LOC106613741 Cold-inducible RNA-binding protein B-like isoform X2 in Salmo salar

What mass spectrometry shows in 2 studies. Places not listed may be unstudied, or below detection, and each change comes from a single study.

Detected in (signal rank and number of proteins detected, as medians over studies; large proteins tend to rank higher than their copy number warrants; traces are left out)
cerebellum	rank 81 of 9300 (1 study)
pituitary gland	rank 120 of 9400 (1 study)
telencephalon	rank 170 of 9700 (1 study)
optic tectum	rank 210 of 9400 (1 study)
medulla oblongata	rank 590 of 9100 (1 study)
skin mucus	rank 420 of 860 (1 study)